GLYMA_17G223300 (Uncharacterized protein), Glycine max [A0A0R0FSB9]

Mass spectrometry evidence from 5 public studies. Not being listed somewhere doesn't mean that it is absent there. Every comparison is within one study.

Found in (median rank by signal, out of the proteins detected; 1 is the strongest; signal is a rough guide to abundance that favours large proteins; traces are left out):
- tempeh (microbial community with Glycine max) | rank 150 of 1100 (1 study)
- tofu | rank 190 of 1300 (1 study)
- seed | rank 870 of 3500 (1 study)
- alternative protein food | rank 1400 of 4300 (1 study)
- radicle | rank 1300 of 3100 (1 study)

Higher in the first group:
- radicles of germinating soybean seeds | 50 mM CaCl2 vs water | 2× (n=3)
- roots including hypocotyl of 4-day-old soybean seedlings, cultivar Enrei | flooding (2 days) vs non-flooded, in wild type | 2× (n=3)
- roots including hypocotyl of 4-day-old soybean seedlings, flooding-tolerant mutant line | flooding (2 days) vs non-flooded, in mutant line | 1.8× (n=3)